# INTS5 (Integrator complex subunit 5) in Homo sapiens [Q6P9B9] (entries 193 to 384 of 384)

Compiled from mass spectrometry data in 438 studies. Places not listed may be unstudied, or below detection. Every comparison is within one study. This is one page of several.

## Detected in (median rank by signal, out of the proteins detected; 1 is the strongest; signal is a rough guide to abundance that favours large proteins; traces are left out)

MV4-11 cells [rank 3900 of 7000 (4 studies, 3000 to 4400)]
BE(2)-C cells [rank 4000 of 7400 (1 study)]
SNU-423 cells [rank 3700 of 6600 (1 study)]
A375 cells [rank 3600 of 6100 (9 studies, middle half 3100 to 3800)]
CD34+ hematopoietic stem/progenitor cells [rank 3900 of 7000 (1 study)]
neural stem cells [rank 4300 of 8400 (2 studies, 3600 to 4900)]
NCI-H929 cells [rank 4300 of 8500 (1 study)]
stem cell-derived islets [rank 3200 of 4700 (1 study)]
Ramos cells [rank 3800 of 6700 (2 studies, 2900 to 4800)]
MIA PaCa-2 cells [rank 3900 of 6800 (5 studies, 2700 to 4100)]
Panc 10.05 cells [rank 3500 of 5500 (1 study)]
Huh7 cells (Homo sapiens with SARS coronavirus) [rank 3800 of 6500 (1 study)]
dentate gyrus [rank 3300 of 4900 (1 study)]
Huh7 cells [rank 4100 of 7600 (7 studies, 3400 to 5300)]
colon organoids [rank 4100 of 7500 (1 study)]
MCF7 and T47D cells [rank 4100 of 7400 (1 study)]
ovarian tumor [rank 4300 of 8100 (2 studies, 4000 to 4600)]
MFM223 and MDA-MB-231 cells [rank 4000 of 6900 (1 study)]
HaCaT cells [rank 4500 of 9000 (2 studies, 4300 to 4700)]
brain microvascular endothelial cells [rank 3800 of 6500 (2 studies, 3400 to 4300)]
T2 cells [rank 3300 of 4700 (1 study)]
hepatocytes [rank 3400 of 5100 (1 study)]
pericytes (Homo sapiens with Severe acute respiratory syndrome coronavirus 2) [rank 3900 of 6500 (1 study)]
A549 cells [rank 4200 of 7700 (12 studies, middle half 3900 to 4600)]
enteroids [rank 3800 of 6300 (1 study)]
HEK293 cells [rank 4100 of 7200 (19 studies, middle half 3700 to 4400)]
jejunal enterocytes [rank 3800 of 6200 (1 study)]
U2OS cells [rank 4200 of 7500 (8 studies, middle half 3100 to 4600)]
Calu-3 cells (Homo sapiens with Severe acute respiratory syndrome coronavirus 2) [rank 4200 of 7400 (3 studies, 3600 to 4900)]
placenta barrier model [rank 4000 of 7000 (1 study)]
jejunal mucosa [rank 3900 of 6400 (1 study)]
T47D cells [rank 3700 of 5700 (2 studies, 3500 to 3800)]
TEX cells [rank 4000 of 6800 (1 study)]
pluripotent stem cells [rank 3700 of 5600 (1 study)]
induced hepatocytes [rank 3700 of 5900 (1 study)]
Calu-3 cells [rank 4200 of 7400 (2 studies, 3500 to 4900)]
MD55A3 cells [rank 4300 of 7700 (1 study)]
1BR3-hTERT cells [rank 4200 of 7400 (1 study)]
giant cell tumor of bone cells [rank 4100 of 7000 (1 study)]
PNT1A cells [rank 3600 of 5300 (1 study)]
LNCaP AI cells [rank 4000 of 6700 (1 study)]
U1 cells (Homo sapiens with Human immunodeficiency virus 1) [rank 3900 of 6400 (1 study)]
adrenal gland [rank 4100 of 6900 (2 studies, 3400 to 4700)]
EBC-1 cells [rank 4100 of 7100 (1 study)]
pericytes (Homo sapiens with Human immunodeficiency virus 1 with Severe acute respiratory syndrome coronavirus 2) [rank 4000 of 6500 (1 study)]
A375R cells [rank 3700 of 5600 (1 study)]
HepG2 cells [rank 4500 of 8200 (7 studies, 3700 to 5000)]
dermal microvascular endothelial cells [rank 4100 of 6700 (2 studies, 3400 to 4700)]
MCF10A cells [rank 4200 of 7300 (4 studies, 3700 to 4900)]
ovarian clear cell carcinoma cells [rank 3900 of 6100 (1 study)]
lung adenocarcinoma cells [rank 4200 of 7100 (2 studies, 3000 to 5400)]
KM12SM cells [rank 4100 of 6700 (1 study)]
OPM-2 cells [rank 4500 of 8100 (1 study)]
bone marrow plasma cells [rank 3900 of 5900 (1 study)]
RC-K8 cells [rank 4400 of 7800 (1 study)]
prostate cancer organoids [rank 4200 of 7100 (1 study)]
LS1034 cells [rank 4500 of 7900 (1 study)]
osteosarcoma cells [rank 4300 of 7100 (1 study)]
MOLT-4 cells [rank 4000 of 6100 (1 study)]
HPAC cells [rank 4000 of 6100 (1 study)]
GAMG cells [rank 4400 of 7400 (1 study)]
SW620 cells [rank 4200 of 6800 (3 studies, 3200 to 4500)]
SKOV3-IP1 cells [rank 4100 of 6300 (1 study)]
cultured breast cell line [rank 4300 of 6900 (1 study)]
A-498 cells [rank 4400 of 7400 (1 study)]
OECM-1 cells [rank 4200 of 6700 (1 study)]
HMy2.C1R cells [rank 4500 of 7700 (1 study)]
KM12C cells [rank 4200 of 6800 (1 study)]
HMC3 cells [rank 4600 of 8100 (2 studies, 4500 to 4700)]
leukemic stem/progenitor cells [rank 4600 of 7800 (1 study)]
BLM cells [rank 4600 of 7700 (1 study)]
iPSC-derived cardiomyocytes [rank 4200 of 6500 (3 studies, 3200 to 4300)]
BT-549 cells [rank 4500 of 7500 (1 study)]
NCI-H1568 cells [rank 4400 of 7200 (1 study)]
lung [rank 5100 of 9800 (2 studies, 4300 to 6000)]
SW1990 cells [rank 4400 of 7000 (1 study)]
mobilized peripheral blood CD34+ cells [rank 4700 of 8300 (1 study)]
bone marrow mesenchymal stem cells [rank 4400 of 7100 (1 study)]
NCI-H1975 cells [rank 4600 of 7900 (1 study)]
NALM-6 cells [rank 4700 of 8100 (1 study)]
articular chondrocytes [rank 4500 of 7200 (1 study)]
Ewing sarcoma cells [rank 4500 of 7300 (1 study)]
pancreatic islets [rank 4400 of 6900 (1 study)]
SK-MEL-147 cells [rank 4700 of 8000 (1 study)]
LPS141 cells [rank 4800 of 8200 (1 study)]
H441 cells [rank 4700 of 7700 (2 studies, 4600 to 4700)]
exocrine pancreas [rank 4300 of 6700 (1 study)]
cerebral organoids [rank 4500 of 7200 (2 studies, 4200 to 4800)]
NCI-H2030 cells [rank 4700 of 7900 (1 study)]
umbilical vein endothelial cells [rank 4200 of 6200 (2 studies, 4100 to 4300)]
GP2d cells [rank 4400 of 6700 (1 study)]
A549-hACE2 cells [rank 4400 of 6700 (1 study)]
cholangiocytes [rank 4600 of 7500 (1 study)]
embryoid bodies [rank 5300 of 9500 (1 study)]
glioblastoma cells [rank 5000 of 8700 (2 studies)]
U-87 MG cells [rank 4800 of 7900 (2 studies, 4700 to 4800)]
QBI-293 cells [rank 4500 of 7000 (1 study)]
glioma stem cells [rank 5000 of 8500 (2 studies, 4300 to 5700)]
kidney tubular epithelial cells [rank 5200 of 9200 (1 study)]
A549-hACE2 cells (Homo sapiens with Severe acute respiratory syndrome coronavirus 2) [rank 4500 of 6700 (1 study)]
SK-MEL-2 cells [rank 4900 of 8000 (1 study)]
liver [rank 4400 of 6300 (2 studies, 3800 to 4900)]
A549 cells (Homo sapiens with Influenza A virus) [rank 5200 of 8800 (2 studies, 4500 to 5900)]
pancreatic neuroendocrine neoplasm [rank 4600 of 7000 (1 study)]
gastric cancer cell lines [rank 4800 of 7500 (1 study)]
LM2 cells [rank 4800 of 7400 (1 study)]
WM239A cells [rank 4700 of 7100 (1 study)]
Flp-In 293 cells [rank 4900 of 7700 (1 study)]
skin organoid epidermis [rank 4700 of 7100 (1 study)]
liver metastasis [rank 4700 of 7000 (1 study)]
pancreatic tumor [rank 5100 of 8200 (2 studies, 4100 to 6100)]
T-ALL cells [rank 4900 of 7500 (1 study)]
iPSC-derived astrocytes (Homo sapiens with JC polyomavirus) [rank 4900 of 7600 (1 study)]
SEM cells [rank 5200 of 8100 (1 study)]
osteoblasts [rank 4900 of 7100 (1 study)]
embryonic stem cells [rank 4900 of 7200 (5 studies, 2600 to 5100)]
mammary xenograft tumor (Homo sapiens with Mus musculus) [rank 5300 of 8100 (1 study)]
GSC456 glioblastoma stem cells [rank 4900 of 7000 (1 study)]
HEK293 Flp-In cells [rank 5400 of 8400 (1 study)]
ARPE-19 cells [rank 5400 of 8300 (1 study)]
SNU-C5 cells (Homo sapiens with Escherichia coli) [rank 5700 of 9100 (1 study)]
MAST109 cells [rank 5600 of 8700 (1 study)]
PANC-1 cells [rank 5300 of 7800 (3 studies, 3900 to 5700)]
KCNR cells [rank 5600 of 8700 (1 study)]
SNU-C5 cells [rank 5400 of 8000 (1 study)]
Mast97 cells [rank 5700 of 8700 (1 study)]
iPSC-derived dopaminergic neurons [rank 5700 of 8800 (1 study)]
head and neck squamous cell carcinoma tumor [rank 5900 of 9200 (1 study)]
T-REx-293 cells [rank 6100 of 8900 (1 study)]

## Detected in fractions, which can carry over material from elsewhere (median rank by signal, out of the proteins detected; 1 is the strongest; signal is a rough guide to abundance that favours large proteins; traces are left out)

HEK293 cells, chromatin [rank 940 of 4500 (1 study)]
HCT116 cells, nucleus [rank 890 of 3500 (2 studies, 650 to 1100)]
HEK293T cells, microsomes [rank 1600 of 5600 (1 study)]
IMR-90 cells, insoluble fraction [rank 2000 of 7300 (1 study)]

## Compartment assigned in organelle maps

nucleus [U2OS cells, NCI-H1568 cells, NCI-H1975 cells, Flp-In 293 cells, HEK293 cells, CFBE41o- cells]

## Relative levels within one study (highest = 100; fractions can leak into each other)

HL-60 cells 100, ML-2 cells 93, ME-1 cells 90, Kasumi-1 cells 78, down to MM6 cells 50
KYSE-270 cells 100, SU.86.86 cells 60, COR-L24 cells 54, TT cells 37
AsPC-1 cells 100, MIA PaCa-2 cells 81, Panc 10.05 cells 59, HPAC cells 47, down to SW1990 cells 38
fractions of neural stem cells: nucleus 100, whole 30, cytosol 23
fractions of HEK293T cells: microsomes 100, whole 75, REEP5-positive ER membrane vesicles 53
fractions of HEK293T cells: microsomes 100, whole 62, SEC61b-positive ER membrane vesicles 33
fractions of MDA-MB-231 cells: large extracellular vesicles 100, small extracellular vesicles 98, motile vesicles 41, blebbisomes 35

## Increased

triple-negative breast tumor vs matched adjacent non-tumor tissue, in surgically resected breast tissue from patients with triple-negative breast cancer: 2.1x (n=9)
development group (neonates and infants) vs children and adults, in brain microvessels isolated from post-mortem human cortex: 2.1x (n=10)
invasive carcinoma vs FOXJ1-negative epithelium, in laser-microdissected epithelial cells from human fallopian tube lesions and high-grade serous carcinoma: 1.5x (n=6)
heat shock vs control, in crude chromatin fraction of human HEK293 cells: 3x (n=3)
heat shock followed by recovery vs control, in crude chromatin fraction of human HEK293 cells: 2.6x (n=3)
HCMV infection (48 h) vs mock, in ZAP knockout cells, in human HFF-1 foreskin fibroblasts: 1.6x (n=4)
HSV-1 (MOI 1, 5 days) vs mock infection, in human iPSC-derived (KOLF2.1J) neurons differentiated for 21 days: 1.8x (n=3)
day 7 of differentiation vs day 0 iPSCs, in human Ff-I01 iPSCs differentiated into hepatocyte-like cells in 2D culture: 1.5x (n=3)
day 9 of differentiation vs day 0 iPSCs, in human Ff-I01 iPSCs differentiated into hepatocyte-like cells in 2D culture: 1.5x (n=3)
differentiated vs undifferentiated, wild type, in human SH-SY5Y neuroblastoma cells: 2.4x (n=3)
H2O2 (5 min) vs untreated, in chromatin fraction of human U2OS cells: 1.7x (n=4)
H2O2 (20 min) vs untreated, in chromatin fraction of human U2OS cells: 1.7x (n=4)
TA shRNA knockdown vs no knockdown, both with doxycycline for 9 days, in human WaGa Merkel cell carcinoma cells: 1.6x (n=3)
TA shRNA knockdown vs wild type (10 days), in human WaGa Merkel cell carcinoma cells: 1.5x (n=3)

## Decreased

osteogenic induction for 14 days vs growth medium (day 0), mock control cells, in human ASC/TERT1 adipose-derived mesenchymal stem cells carrying an empty vector: 1.5x (n=3)
EBV infection (7 days) vs uninfected, in primary B cells isolated from human peripheral blood and cultured: 1.4x (n=3)
day 43 vs day 0 of differentiation, in human cerebral organoids derived from stem cells: 1.4x (n=4)
day 70 vs day 0 of differentiation, in human cerebral organoids derived from stem cells: 1.6x (n=4)
day 120 vs day 0 of differentiation, in human cerebral organoids derived from stem cells: 1.5x (n=4)
cortical organoids (IDMA medium) vs undifferentiated iPSCs, in 10-week cortical organoids differentiated from human induced pluripotent stem cells vs human induced pluripotent stem cells (UCLiOO017-A-1 line): 2x (n=3)
cortical organoids (BrainPhys medium) vs undifferentiated iPSCs, in 10-week cortical organoids differentiated from human induced pluripotent stem cells vs human induced pluripotent stem cells (UCLiOO017-A-1 line): 3.8x (n=3)
DMAG-17 (3 days) vs untreated, in proliferative early-passage human IMR90 lung fibroblasts: 1.8x (n=3)
day 14 of neuronal differentiation vs undifferentiated iPSCs, in human KOLF2.1J iPSCs differentiated into neurons in culture: 1.6x (n=5)
day 28 of neuronal differentiation vs undifferentiated iPSCs, in human KOLF2.1J iPSCs differentiated into neurons in culture: 1.6x (n=5)
apical-out suspension culture vs Matrigel culture, both in differentiation medium for 6 days, in human jejunal enteroids derived from adult stem cells: 3.6x (n=4)
co-culture with neural progenitor cells vs spheroids alone, in human MCF-7 breast cancer cells FACS-sorted from 3D spheroids: 1.4x (n=4)
IGF1 supplementation vs none, day 5 of differentiation, in primary human myotubes differentiated in culture from skeletal muscle myoblasts in serum-free medium: 1.8x (n=4)
day 10 vs day 1 of differentiation, with IGF1, in primary human myotubes differentiated in culture from skeletal muscle myoblasts in serum-free medium: 1.9x (n=4)
day 18 vs day 0 of neuronal induction, 2D culture, in human ReNcell neural stem cells differentiated into neurons: 1.4x (n=2)
MZ1-resistant vs parental, in human SUM159 breast cancer cells: 1.9x (n=4)
aging vs control, in human WI-38 fibroblast cells: 2x

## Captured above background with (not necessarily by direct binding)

IQGAP3 promoter region 1 DNA pull-down vs control pull-down, in biotinylated DNA pull-downs from nuclear extracts of human glioblastoma stem cells: 7.2x (n=2)
IQGAP3 promoter region 2 DNA pull-down vs control pull-down, in biotinylated DNA pull-downs from nuclear extracts of human glioblastoma stem cells: 6.7x (n=2)
INTS10 pull-down vs GFP control, in tandem affinity purifications from human HEK Flp-In cells: quantified only in INTS10 bait (n=4)
H1.2 pull-down vs empty beads, in Strep-Tactin pull-downs from human HEK293T cell lysate: 16x (n=3)
nucleosome pull-down vs empty beads, in streptavidin-bead pull-downs from human HEK293T cell lysate: quantified only in nucleosome (n=3)
chromatosome (unmodified H1.2) pull-down vs empty beads, in streptavidin-bead pull-downs from human HEK293T cell lysate: quantified only in chromatosome unmodified (n=3)
wild-type ZFP36L1-APEX2 pull-down vs GFP-APEX2 control, in streptavidin pull-downs of APEX2-labelled proteins from human HEK293T cells expressing APEX2 fusion constructs: 2.1x (n=3)
ARNTL pull-down vs IgG, cells treated with enzalutamide for 48 h, in RIME pull-downs from human LNCaP prostate cancer cells: quantified only in ARNTL enzalutamide (n=4)
HA-RPB3 pull-down vs untagged control pull-down, in anti-HA pull-downs of the chromatin fraction from human U2OS SPT6-AID cells: quantified only in HA-RPB3 control (n=3)
YFP-PML pull-down vs wild-type control pull-down, both untreated, in anti-GFP nanobody pull-downs from nuclear extracts of human U2OS cells: quantified only in YFP-PML untreated (n=4)

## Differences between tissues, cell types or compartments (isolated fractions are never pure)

nucleus vs cytosol, resting cells, in Homo sapiens CD4+ T cells: 6.1x higher (n=3)
foreskin fibroblasts vs H9 embryonic stem cells, in Homo sapiens: 1.6x higher (n=3)
nuclear fraction vs cytoplasmic fraction, in Homo sapiens HEK293F cells: quantified only in nucleus input (n=4)
microsomes vs cell lysate, in human HEK293T cells expressing cleavable epitope-tagged SEC61b: 1.5x higher (n=3)
HUVECs vs iPSCs, in Homo sapiens: 2.5x lower (n=3)
MoVes vs small EVs, in extracellular vesicles from human MDA-MB-231 breast cancer cells: 2.3x lower (n=3)
nucleus vs whole cell input, in human neural stem cells: 3.2x higher (n=4)
nucleus vs cytosol, in human neural stem cells: 4.4x higher (n=4)

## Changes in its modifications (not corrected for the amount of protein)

S1010 phosphorylation (Q6P9B9): DYRK1B-SFB overexpression (doxycycline, 36 h) vs DYRK1B control line, in human RPE1 epithelial cells: 3.3x higher (n=2)
S279 phosphorylation (Q6P9B9): 10% serum (10 min) vs untreated, in human ML-1 cells: 110x lower (n=4)